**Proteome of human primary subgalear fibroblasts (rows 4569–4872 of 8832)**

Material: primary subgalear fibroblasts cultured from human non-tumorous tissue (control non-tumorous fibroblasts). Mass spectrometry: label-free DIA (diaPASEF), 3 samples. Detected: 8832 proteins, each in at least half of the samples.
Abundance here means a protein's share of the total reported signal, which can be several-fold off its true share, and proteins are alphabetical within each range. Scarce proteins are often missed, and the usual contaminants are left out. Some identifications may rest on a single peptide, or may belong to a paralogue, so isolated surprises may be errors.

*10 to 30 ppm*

| Gene | Accession | Name |
| --- | --- | --- |
| AASS | Q9UDR5 | Alpha-aminoadipic semialdehyde synthase, mitochondrial |
| ABAT | P80404 | 4-aminobutyrate aminotransferase, mitochondrial |
| ABCD4 | O14678 | Lysosomal cobalamin transporter ABCD4 |
| ACCSL | Q4AC99 | Probable inactive 1-aminocyclopropane-1-carboxylate synthase-like protein 2 |
| ADGRL2 | O95490 | Adhesion G protein-coupled receptor L2 |
| ADNP | Q9H2P0 | Activity-dependent neuroprotector homeobox protein |
| AGA | P20933 | N(4)-(beta-N-acetylglucosaminyl)-L-asparaginase |
| AGPAT2 | O15120 | 1-acyl-sn-glycerol-3-phosphate acyltransferase beta |
| ALG12 | Q9BV10 | Dol-P-Man:Man(7)GlcNAc(2)-PP-Dol alpha-1,6-mannosyltransferase |
| ALS2 | Q96Q42 | Alsin |
| ANKH | Q9HCJ1 | Mineralization regulator ANKH |
| ANKRD13A | Q8IZ07 | Ankyrin repeat domain-containing protein 13A |
| ANKRD13D | Q6ZTN6 | Ankyrin repeat domain-containing protein 13D |
| ANKRD17 | O75179 | Ankyrin repeat domain-containing protein 17 |
| ANXA10 | Q9UJ72 | Annexin A10 |
| ANXA3 | P12429 | Annexin A3 |
| AP4S1 | Q9Y587 | AP-4 complex subunit sigma-1 |
| APBB1 | O00213 | Amyloid beta precursor protein binding family B member 1 |
| ARHGAP31 | Q2M1Z3 | Rho GTPase-activating protein 31 |
| ARHGEF18 | Q6ZSZ5 | Rho guanine nucleotide exchange factor 18 |
| ARIH2 | O95376 | E3 ubiquitin-protein ligase ARIH2 |
| ARNT | P27540 | Aryl hydrocarbon receptor nuclear translocator |
| ASAP3 | Q8TDY4 | Arf-GAP with SH3 domain, ANK repeat and PH domain-containing protein 3 |
| ATAD3B | Q5T9A4 | ATPase family AAA domain-containing protein 3B |
| ATG4A | Q8WYN0 | Cysteine protease ATG4A |
| ATP13A3 | Q9H7F0 | Polyamine-transporting ATPase 13A3 |
| B4GALT4 | O60513 | Beta-1,4-galactosyltransferase 4 |
| BAK1 | Q16611 | Bcl-2 homologous antagonist/killer |
| BBS2 | Q9BXC9 | BBSome complex member BBS2 |
| BCKDK | O14874 | Branched-chain alpha-ketoacid dehydrogenase kinase |
| BCL2 | P10415 | Apoptosis regulator Bcl-2 |
| BECN1 | Q14457 | Beclin-1 |
| BLOC1S2 | Q6QNY1 | Biogenesis of lysosome-related organelles complex 1 subunit 2 |
| BLOC1S6 | Q9UL45 | Biogenesis of lysosome-related organelles complex 1 subunit 6 |
| BMS1 | Q14692 | Ribosome biogenesis protein BMS1 homolog |
| BRAP | Q7Z569 | BRCA1-associated protein |
| BRD3 | Q15059 | Bromodomain-containing protein 3 |
| C11orf98 | E9PRG8 | Uncharacterized protein C11orf98 |
| C1orf50 | Q9BV19 | Uncharacterized protein C1orf50 |
| CA5B | Q9Y2D0 | Carbonic anhydrase 5B, mitochondrial |
| CCDC51 | Q96ER9 | Mitochondrial potassium channel |
| CCND1 | P24385 | G1/S-specific cyclin-D1 |
| CD58 | P19256 | Lymphocyte function-associated antigen 3 |
| CD82 | P27701 | CD82 antigen |
| CDAN1 | Q8IWY9 | Codanin-1 |
| CDC34 | P49427 | Ubiquitin-conjugating enzyme E2 R1 |
| CDC37L1 | Q7L3B6 | Hsp90 co-chaperone Cdc37-like 1 |
| CDIP1 | Q9H305 | Cell death-inducing p53-target protein 1 |
| CDYL | Q9Y232 | Chromodomain Y-like protein |
| CEBPZ | Q03701 | CCAAT/enhancer-binding protein zeta |
| CHERP | Q8IWX8 | Calcium homeostasis endoplasmic reticulum protein |
| CIP2A | Q8TCG1 | Protein CIP2A |
| CNOT2 | Q9NZN8 | CCR4-NOT transcription complex subunit 2 |
| COX7B | P24311 | Cytochrome c oxidase subunit 7B, mitochondrial |
| CPD | O75976 | Carboxypeptidase D |
| CPSF2 | Q9P2I0 | Cleavage and polyadenylation specificity factor subunit 2 |
| CROT | Q9UKG9 | Peroxisomal carnitine O-octanoyltransferase |
| CSGALNACT2 | Q8N6G5 | Chondroitin sulfate N-acetylgalactosaminyltransferase 2 |
| CSNK1G1 | Q9HCP0 | Casein kinase I isoform gamma-1 |
| CSNK1G3 | Q9Y6M4 | Casein kinase I isoform gamma-3 |
| CTDSPL | O15194 | CTD small phosphatase-like protein |
| CUEDC1 | Q9NWM3 | CUE domain-containing protein 1 |
| CUEDC2 | Q9H467 | CUE domain-containing protein 2 |
| CWF19L1 | Q69YN2 | CWF19-like protein 1 |
| DBR1 | Q9UK59 | Lariat debranching enzyme |
| DCAF1 | Q9Y4B6 | DDB1- and CUL4-associated factor 1 |
| DCAKD | Q8WVC6 | Dephospho-CoA kinase domain-containing protein |
| DDB2 | Q92466 | DNA damage-binding protein 2 |
| DHX38 | Q92620 | Pre-mRNA-splicing factor ATP-dependent RNA helicase PRP16 |
| DMAC2L | Q99766 | ATP synthase subunit s, mitochondrial |
| DNAJB12 | Q9NXW2 | DnaJ homolog subfamily B member 12 |
| DNAJC30 | Q96LL9 | DnaJ homolog subfamily C member 30, mitochondrial |
| DOCK9 | Q9BZ29 | Dedicator of cytokinesis protein 9 |
| DUS3L | Q96G46 | tRNA-dihydrouridine(47) synthase [NAD(P)(+)]-like |
| DUSP23 | Q9BVJ7 | Dual specificity protein phosphatase 23 |
| ECSIT | Q9BQ95 | Evolutionarily conserved signaling intermediate in Toll pathway, mitochondrial |
| EDIL3 | O43854 | EGF-like repeat and discoidin I-like domain-containing protein 3 |
| EFNB1 | P98172 | Ephrin-B1 |
| ELP5 | Q8TE02 | Elongator complex protein 5 |
| ENTPD1 | P49961 | Ectonucleoside triphosphate diphosphohydrolase 1 |
| EPB41 | P11171 | Protein 4.1 |
| ERMP1 | Q7Z2K6 | Endoplasmic reticulum metallopeptidase 1 |
| EXOSC3 | Q9NQT5 | Exosome complex component RRP40 |
| FADD | Q13158 | FAS-associated death domain protein |
| FADS3 | Q9Y5Q0 | Fatty acid desaturase 3 |
| FAM177A1 | Q8N128 | Protein FAM177A1 |
| FCHSD1 | Q86WN1 | F-BAR and double SH3 domains protein 1 |
| FIG4 | Q92562 | Polyphosphoinositide phosphatase |
| FLYWCH2 | Q96CP2 | FLYWCH family member 2 |
| FRY | Q5TBA9 | Protein furry homolog |
| FTSJ1 | Q9UET6 | tRNA (cytidine(32)/guanosine(34)-2'-O)-methyltransferase |
| FYN | P06241 | Tyrosine-protein kinase Fyn |
| GCC2 | Q8IWJ2 | GRIP and coiled-coil domain-containing protein 2 |
| GGA3 | Q9NZ52 | ADP-ribosylation factor-binding protein GGA3 |
| GGPS1 | O95749 | Geranylgeranyl pyrophosphate synthase |
| GGT7 | Q9UJ14 | Glutathione hydrolase 7 |
| GHDC | Q8N2G8 | GH3 domain-containing protein |
| GLCCI1 | Q86VQ1 | Glucocorticoid-induced transcript 1 protein |
| GLYR1 | Q49A26 | Cytokine-like nuclear factor N-PAC |
| GNA12 | Q03113 | Guanine nucleotide-binding protein subunit alpha-12 |
| GNB3 | P16520 | Guanine nucleotide-binding protein G(I)/G(S)/G(T) subunit beta-3 |
| GNE | Q9Y223 | Bifunctional UDP-N-acetylglucosamine 2-epimerase/N-acetylmannosamine kinase |
| GOLPH3L | Q9H4A5 | Golgi phosphoprotein 3-like |
| GPKOW | Q92917 | G-patch domain and KOW motifs-containing protein |
| GPR108 | Q9NPR9 | Protein GPR108 |
| GPR89A/GPR89B | B7ZAQ6 | Golgi pH regulator A |
| GPRC5B | Q9NZH0 | G-protein coupled receptor family C group 5 member B |
| GPSM1 | Q86YR5 | G-protein-signaling modulator 1 |
| GRAMD2B | Q96HH9 | GRAM domain-containing protein 2B |
| GTF2E1 | P29083 | General transcription factor IIE subunit 1 |
| GTF2F2 | P13984 | General transcription factor IIF subunit 2 |
| GTPBP6 | O43824 | Putative GTP-binding protein 6 |
| HAT1 | O14929 | Histone acetyltransferase type B catalytic subunit |
| HDAC5 | Q9UQL6 | Histone deacetylase 5 |
| HEATR5B | Q9P2D3 | HEAT repeat-containing protein 5B |
| HELZ | P42694 | Probable helicase with zinc finger domain |
| HFE | Q30201 | Hereditary hemochromatosis protein |
| HIP1R | O75146 | Huntingtin-interacting protein 1-related protein |
| HSD17B6 | O14756 | 17-beta-hydroxysteroid dehydrogenase type 6 |
| HSD3B7 | Q9H2F3 | 3 beta-hydroxysteroid dehydrogenase type 7 |
| IFRD1 | O00458 | Interferon-related developmental regulator 1 |
| ITPRID2 | P28290 | Protein ITPRID2 |
| JCAD | Q9P266 | Junctional cadherin 5-associated protein |
| JMY | Q8N9B5 | Junction-mediating and -regulatory protein |
| KDM1A | O60341 | Lysine-specific histone demethylase 1A |
| KEAP1 | Q14145 | Kelch-like ECH-associated protein 1 |
| KIF13B | Q9NQT8 | Kinesin-like protein KIF13B |
| KIF3B | O15066 | Kinesin-like protein KIF3B |
| KPTN | Q9Y664 | KICSTOR complex protein kaptin |
| LARP4 | Q71RC2 | La-related protein 4 |
| LETMD1 | Q6P1Q0 | LETM1 domain-containing protein 1 |
| LIG3 | P49916 | DNA ligase 3 |
| LIMD1 | Q9UGP4 | LIM domain-containing protein 1 |
| LOXL2 | Q9Y4K0 | Lysyl oxidase homolog 2 |
| LPGAT1 | Q92604 | Acyl-CoA:lysophosphatidylglycerol acyltransferase 1 |
| LRCH3 | Q96II8 | DISP complex protein LRCH3 |
| LSM14A | Q8ND56 | Protein LSM14 homolog A |
| MAGED1 | Q9Y5V3 | Melanoma-associated antigen D1 |
| MAN2A2 | P49641 | Alpha-mannosidase 2x |
| MAPK9 | P45984 | Mitogen-activated protein kinase 9 |
| MCM4 | P33991 | DNA replication licensing factor MCM4 |
| MDGA1 | Q8NFP4 | MAM domain-containing glycosylphosphatidylinositol anchor protein 1 |
| MED16 | Q9Y2X0 | Mediator of RNA polymerase II transcription subunit 16 |
| MED22 | Q15528 | Mediator of RNA polymerase II transcription subunit 22 |
| MGAT2 | Q10469 | Alpha-1,6-mannosyl-glycoprotein 2-beta-N-acetylglucosaminyltransferase |
| MICAL3 | Q7RTP6 | [F-actin]-monooxygenase MICAL3 |
| MON1B | Q7L1V2 | Vacuolar fusion protein MON1 homolog B |
| MRPS21 | P82921 | Small ribosomal subunit protein bS21m |
| MRRF | Q96E11 | Ribosome-recycling factor, mitochondrial |
| MT2A | P02795 | Metallothionein-2 |
| MTHFS | P49914 | 5-formyltetrahydrofolate cyclo-ligase |
| MYCBP | Q99417 | c-Myc-binding protein |
| MYL4 | P12829 | Myosin light chain 4 |
| NAA30 | Q147X3 | N-alpha-acetyltransferase 30 |
| NBN | O60934 | Nibrin |
| NBPF6/NBPF4 | Q5VWK0 | NBPF family member NBPF6 |
| NDUFAF4 | Q9P032 | NADH dehydrogenase [ubiquinone] 1 alpha subcomplex assembly factor 4 |
| NDUFAF7 | Q7L592 | Protein arginine methyltransferase NDUFAF7, mitochondrial |
| NECTIN2 | Q92692 | Nectin-2 |
| NEDD1 | Q8NHV4 | Protein NEDD1 |
| NEGR1 | Q7Z3B1 | Neuronal growth regulator 1 |
| NELFE | P18615 | Negative elongation factor E |
| NFKBIB | Q15653 | NF-kappa-B inhibitor beta |
| NLE1 | Q9NVX2 | Notchless protein homolog 1 |
| NOL3 | O60936 | Nucleolar protein 3 |
| NOL7 | Q9UMY1 | U3 small nucleolar RNA-associated protein NOL7 |
| NSMAF | Q92636 | Protein FAN |
| NUDT19 | A8MXV4 | Acyl-coenzyme A diphosphatase NUDT19 |
| NUFIP2 | Q7Z417 | FMR1-interacting protein NUFIP2 |
| NWD2 | Q9ULI1 | NACHT and WD repeat domain-containing protein 2 |
| OSBPL2 | Q9H1P3 | Oxysterol-binding protein-related protein 2 |
| OVOS1 | Q6IE37 | Ovostatin homolog 1 |
| PALMD | Q9NP74 | Palmdelphin |
| PAMR1 | Q6UXH9 | Inactive serine protease PAMR1 |
| PANK4 | Q9NVE7 | 4'-phosphopantetheine phosphatase |
| PARL | Q9H300 | Presenilin-associated rhomboid-like protein, mitochondrial |
| PARN | O95453 | Poly(A)-specific ribonuclease PARN |
| PCBD1 | P61457 | Pterin-4-alpha-carbinolamine dehydratase |
| PCDHGA10 | Q9Y5H3 | Protocadherin gamma-A10 |
| PCYOX1L | Q8NBM8 | Prenylcysteine oxidase 1-like |
| PDE1A | P54750 | Dual specificity calcium/calmodulin-dependent 3',5'-cyclic nucleotide phosphodiesterase 1A |
| PDPK2P | Q6A1A2 | Putative 3-phosphoinositide-dependent protein kinase 2 |
| PDS5A | Q29RF7 | Sister chromatid cohesion protein PDS5 homolog A |
| PDXP | Q96GD0 | Chronophin |
| PEX6 | Q13608 | Peroxisomal ATPase PEX6 |
| PGAP6 | Q9HCN3 | Post-GPI attachment to proteins factor 6 |
| PIAS1 | O75925 | E3 SUMO-protein ligase PIAS1 |
| PIKFYVE | Q9Y2I7 | 1-phosphatidylinositol 3-phosphate 5-kinase |
| PLEKHF2 | Q9H8W4 | Pleckstrin homology domain-containing family F member 2 |
| PLEKHH3 | Q7Z736 | Pleckstrin homology domain-containing family H member 3 |
| PLEKHM2 | Q8IWE5 | Pleckstrin homology domain-containing family M member 2 |
| PLRG1 | O43660 | Pleiotropic regulator 1 |
| POP1 | Q99575 | Ribonucleases P/MRP protein subunit POP1 |
| PPIG | Q13427 | Peptidyl-prolyl cis-trans isomerase G |
| PPP3CC | P48454 | Serine/threonine-protein phosphatase 2B catalytic subunit gamma isoform |
| PPP4R3A | Q6IN85 | Serine/threonine-protein phosphatase 4 regulatory subunit 3A |
| PRCC | Q92733 | Proline-rich protein PRCC |
| PRKAB2 | O43741 | 5'-AMP-activated protein kinase subunit beta-2 |
| PRKCD | Q05655 | Protein kinase C delta type |
| PRKD3 | O94806 | Serine/threonine-protein kinase D3 |
| PRPF38A | Q8NAV1 | Pre-mRNA-splicing factor 38A |
| PRXL2A | Q9BRX8 | Peroxiredoxin-like 2A |
| PRXL2B | Q8TBF2 | Prostamide/prostaglandin F synthase |
| PTDSS2 | Q9BVG9 | Phosphatidylserine synthase 2 |
| PTGS1 | P23219 | Prostaglandin G/H synthase 1 |
| PYROXD1 | Q8WU10 | Pyridine nucleotide-disulfide oxidoreductase domain-containing protein 1 |
| QRICH1 | Q2TAL8 | Transcriptional regulator QRICH1 |
| R3HCC1 | Q9Y3T6 | R3H and coiled-coil domain-containing protein 1 |
| RALGAPA1 | Q6GYQ0 | Ral GTPase-activating protein subunit alpha-1 |
| RAP2C | Q9Y3L5 | Ras-related protein Rap-2c |
| RASA4 | O43374 | Ras GTPase-activating protein 4 |
| RBM10 | P98175 | RNA-binding protein 10 |
| RBM15 | Q96T37 | RNA-binding protein 15 |
| RBM22 | Q9NW64 | Pre-mRNA-splicing factor RBM22 |
| RBM28 | Q9NW13 | RNA-binding protein 28 |
| RDH10 | Q8IZV5 | Retinol dehydrogenase 10 |
| RDH14 | Q9HBH5 | Retinol dehydrogenase 14 |
| REEP3 | Q6NUK4 | Receptor expression-enhancing protein 3 |
| RGP1 | Q92546 | RAB6A-GEF complex partner protein 2 |
| RIF1 | Q5UIP0 | Telomere-associated protein RIF1 |
| RIOX1 | Q9H6W3 | Ribosomal oxygenase 1 |
| RNASEH2C | Q8TDP1 | Ribonuclease H2 subunit C |
| RNF11 | Q9Y3C5 | RING finger protein 11 |
| RNF20 | Q5VTR2 | E3 ubiquitin-protein ligase BRE1A |
| RNF25 | Q96BH1 | E3 ubiquitin-protein ligase RNF25 |
| RNF40 | O75150 | E3 ubiquitin-protein ligase BRE1B |
| ROBO2 | Q9HCK4 | Roundabout homolog 2 |
| RPIA | P49247 | Ribose-5-phosphate isomerase |
| RPP25 | Q9BUL9 | Ribonuclease P protein subunit p25 |
| RPS29 | P62273 | Small ribosomal subunit protein uS14 |
| RRP15 | Q9Y3B9 | RRP15-like protein |
| S100A3 | P33764 | Protein S100-A3 |
| SCAF1 | Q9H7N4 | Splicing factor, arginine/serine-rich 19 |
| SCLY | Q96I15 | Selenocysteine lyase |
| SEC23B | Q15437 | Protein transport protein Sec23B |
| SEMA3C | Q99985 | Semaphorin-3C |
| SETD3 | Q86TU7 | Actin-histidine N-methyltransferase |
| SHANK2 | Q9UPX8 | SH3 and multiple ankyrin repeat domains protein 2 |
| SHPK | Q9UHJ6 | Sedoheptulokinase |
| SIK2 | Q9H0K1 | Serine/threonine-protein kinase SIK2 |
| SIN3A | Q96ST3 | Paired amphipathic helix protein Sin3a |
| SLC11A2 | P49281 | Natural resistance-associated macrophage protein 2 |
| SLC25A19 | Q9HC21 | Mitochondrial thiamine pyrophosphate carrier |
| SLC39A14 | Q15043 | Metal cation symporter ZIP14 |
| SLC49A4 | Q96SL1 | Solute carrier family 49 member 4 |
| SLC4A1AP | Q9BWU0 | Kanadaptin |
| SLC4A2 | P04920 | Anion exchange protein 2 |
| SMAP | O00193 | Small acidic protein |
| SMIM20 | Q8N5G0 | Small integral membrane protein 20 |
| SNRPC | P09234 | U1 small nuclear ribonucleoprotein C |
| SPAG1 | Q07617 | Sperm-associated antigen 1 |
| SRD5A3 | Q9H8P0 | Polyprenal reductase |
| SSPN | Q14714 | Sarcospan |
| STK17B | O94768 | Serine/threonine-protein kinase 17B |
| STRN4 | Q9NRL3 | Striatin-4 |
| STX2 | P32856 | Syntaxin-2 |
| SULT1C2 | O00338 | Sulfotransferase 1C2 |
| TARBP1 | Q13395 | tRNA (guanosine(18)-2'-O)-methyltransferase TARBP1 |
| TBC1D22A | Q8WUA7 | TBC1 domain family member 22A |
| TBRG4 | Q969Z0 | FAST kinase domain-containing protein 4 |
| TECPR2 | O15040 | Tectonin beta-propeller repeat-containing protein 2 |
| TELO2 | Q9Y4R8 | Telomere length regulation protein TEL2 homolog |
| TFE3 | P19532 | Transcription factor E3 |
| THUMPD1 | Q9NXG2 | THUMP domain-containing protein 1 |
| THUMPD3 | Q9BV44 | tRNA (guanine(6)-N(2))-methyltransferase THUMP3 |
| TIMM22 | Q9Y584 | Mitochondrial import inner membrane translocase subunit Tim22 |
| TLR3 | O15455 | Toll-like receptor 3 |
| TMEM179B | Q7Z7N9 | Transmembrane protein 179B |
| TMEM256 | Q8N2U0 | Transmembrane protein 256 |
| TMEM45A | Q9NWC5 | Transmembrane protein 45A |
| TNFAIP8 | O95379 | Tumor necrosis factor alpha-induced protein 8 |
| TPST1 | O60507 | Protein-tyrosine sulfotransferase 1 |
| TRAPPC12 | Q8WVT3 | Trafficking protein particle complex subunit 12 |
| TRAPPC14 | Q8WVR3 | Trafficking protein particle complex subunit 14 |
| TRIM26 | Q12899 | Tripartite motif-containing protein 26 |
| TRMT1L | Q7Z2T5 | tRNA (guanine(27)-N(2))-dimethyltransferase |
| TRMT5 | Q32P41 | tRNA (guanine(37)-N(1))-methyltransferase |
| TSSC4 | Q9Y5U2 | U5 small nuclear ribonucleoprotein TSSC4 |
| TTC7B | Q86TV6 | Tetratricopeptide repeat protein 7B |
| TYK2 | P29597 | Non-receptor tyrosine-protein kinase TYK2 |
| UBE2D1 | P51668 | Ubiquitin-conjugating enzyme E2 D1 |
| UBL5 | Q9BZL1 | Ubiquitin-like protein 5 |
| UBQLN4 | Q9NRR5 | Ubiquilin-4 |
| UBR5 | O95071 | E3 ubiquitin-protein ligase UBR5 |
| UQCC1 | Q9NVA1 | Ubiquinol-cytochrome c reductase complex assembly factor 1 |
| USP19 | O94966 | Ubiquitin carboxyl-terminal hydrolase 19 |
| USP48 | Q86UV5 | Ubiquitin carboxyl-terminal hydrolase 48 |
| UVRAG | Q9P2Y5 | UV radiation resistance-associated gene protein |
| WARS2 | Q9UGM6 | Tryptophan--tRNA ligase, mitochondrial |
| WASHC2C | Q9Y4E1 | WASH complex subunit 2C |
| WDR3 | Q9UNX4 | WD repeat-containing protein 3 |
| WDR37 | Q9Y2I8 | WD repeat-containing protein 37 |
| WDR43 | Q15061 | WD repeat-containing protein 43 |
| WDR46 | O15213 | WD repeat-containing protein 46 |
| WIPI1 | Q5MNZ9 | WD repeat domain phosphoinositide-interacting protein 1 |
| WTAP | Q15007 | Pre-mRNA-splicing regulator WTAP |
| WWC3 | Q9ULE0 | Protein WWC3 |
| WWTR1 | Q9GZV5 | WW domain-containing transcription regulator protein 1 |
| XXYLT1 | Q8NBI6 | Xyloside xylosyltransferase 1 |
| YIPF6 | Q96EC8 | Protein YIPF6 |
| ZC3H13 | Q5T200 | Zinc finger CCCH domain-containing protein 13 |
| ZNF326 | Q5BKZ1 | DBIRD complex subunit ZNF326 |
| ZNF330 | Q9Y3S2 | Zinc finger protein 330 |
| ZNF512 | Q96ME7 | Zinc finger protein 512 |